Title: Plasmodium falciparum PF3D7_0508200 – Longevity-assurance (LAG1) protein, putative [C0H4D2]

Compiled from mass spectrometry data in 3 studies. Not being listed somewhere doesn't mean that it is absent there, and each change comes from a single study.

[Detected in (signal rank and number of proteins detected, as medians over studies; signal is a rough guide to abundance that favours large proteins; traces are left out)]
- stage V gametocytes — rank 510 of 2300 (1 study)
- gametocytes — rank 760 of 4300 (1 study)
- cultured cells — rank 940 of 4100 (1 study)

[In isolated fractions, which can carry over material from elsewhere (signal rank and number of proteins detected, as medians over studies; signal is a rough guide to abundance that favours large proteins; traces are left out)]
- gametocytes, 35-45% sucrose fraction — rank 150 of 1700 (1 study)
- gametocytes, 45-60% sucrose fraction — rank 160 of 1700 (1 study)
- gametocytes, 25-35% sucrose fraction — rank 160 of 1600 (1 study)

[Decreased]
- GD1 knockout vs wild type, day 5 — Plasmodium falciparum gametocytes in cultured human red blood cells — 1.7× (n=5)